# HMGB1 (High mobility group protein B1), Equus caballus [Q08IE6]

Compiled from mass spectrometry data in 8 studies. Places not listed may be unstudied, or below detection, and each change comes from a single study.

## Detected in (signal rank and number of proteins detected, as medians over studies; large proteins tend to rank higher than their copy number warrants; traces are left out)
superficial digital flexor tendon  no. 61 of 4600 (1 study)
common digital extensor tendon  no. 84 of 3800 (1 study)
deep digital flexor tendon  no. 110 of 3900 (1 study)
endometrium  no. 96 of 2000 (1 study)
articular cartilage  no. 140 of 3000 (1 study)
myofibroblasts  no. 240 of 3200 (1 study)
right atrium  no. 330 of 3900 (2 studies, 310 to 350)
left atrium  no. 310 of 3100 (3 studies, 280 to 360)
right ventricle  no. 400 of 4600 (1 study)
left ventricle  no. 370 of 3600 (2 studies, 350 to 380)
yolk sac fluid  no. 260 of 660 (1 study)
uterine fluid  no. 210 of 360 (1 study)